ADP/ATP translocase (slc25a5.L) in Xenopus laevis [Q9I9M9]

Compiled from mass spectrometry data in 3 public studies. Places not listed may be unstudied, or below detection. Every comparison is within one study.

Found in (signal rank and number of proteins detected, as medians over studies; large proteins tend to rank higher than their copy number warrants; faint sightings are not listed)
- animal cap blastomeres: no. 29 of 740 (1 study)
- D11 blastomere: no. 93 of 430 (1 study)
- oocytes: no. 1600 of 5100 (1 study)

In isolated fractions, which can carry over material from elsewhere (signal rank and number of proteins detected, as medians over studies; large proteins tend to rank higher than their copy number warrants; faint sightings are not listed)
- D11 blastomere, aspirated subcellular portion: no. 180 of 1200 (1 study)